Putative HDIG domain protein (PA14_10820), Pseudomonas aeruginosa [A0A0H2ZET9]

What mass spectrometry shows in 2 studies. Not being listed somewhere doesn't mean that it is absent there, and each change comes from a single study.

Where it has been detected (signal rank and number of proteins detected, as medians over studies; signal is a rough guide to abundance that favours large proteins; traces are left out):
* cultured cells | rank 2100 of 4400 (1 study)

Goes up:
* Pseudomonas aeruginosa PA14 liquid cultures | 6 h vs 1 h of growth | 1.8-fold (n=4)
* Pseudomonas aeruginosa PA14 liquid cultures | 10 h vs 1 h of growth | 2.3-fold (n=4)

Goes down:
* Pseudomonas aeruginosa UCBPP-PA14 cells in MOPS minimal medium | nutrient-replete growth vs 48 h nitrogen starvation | 6.1-fold (n=4)